# Chlamydomonas reinhardtii CHLRE_12g502000v5 (IQ motif and ubiquitin-like domain-containing protein)

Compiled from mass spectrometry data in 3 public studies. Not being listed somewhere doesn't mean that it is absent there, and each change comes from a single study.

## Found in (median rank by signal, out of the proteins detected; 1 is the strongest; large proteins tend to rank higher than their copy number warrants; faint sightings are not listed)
cultured cells | rank 3600 of 11000 (1 study)

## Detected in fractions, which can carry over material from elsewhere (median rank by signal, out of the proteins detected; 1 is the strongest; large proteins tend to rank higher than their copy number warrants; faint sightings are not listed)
cilia | rank 160 of 1100 (1 study)

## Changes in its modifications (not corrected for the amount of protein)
S156 and/or S166 phosphorylation (CHLRE_12g502000v5): Chlamydomonas reinhardtii cells | PetD ΔN vs wild type | 2.4-fold lower (n=4)